== TOR1B (Torsin family 1 member B) in Gallus gallus ==

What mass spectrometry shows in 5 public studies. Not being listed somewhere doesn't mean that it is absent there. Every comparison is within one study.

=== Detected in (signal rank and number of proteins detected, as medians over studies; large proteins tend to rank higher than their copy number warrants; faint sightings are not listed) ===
  embryonic fibroblasts  #1500 of 2300 (1 study)
  bursa of Fabricius (Gallus gallus with Reticuloendotheliosis virus)  #3100 of 5600 (1 study)
  DT40 cells  #3400 of 6100 (1 study)
  chondrogenic micromass culture  #3800 of 5900 (1 study)

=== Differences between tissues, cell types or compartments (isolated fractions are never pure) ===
  migrasomes (collagen) vs cell body, in Gallus gallus embryo cells: 2.6-fold higher (n=3)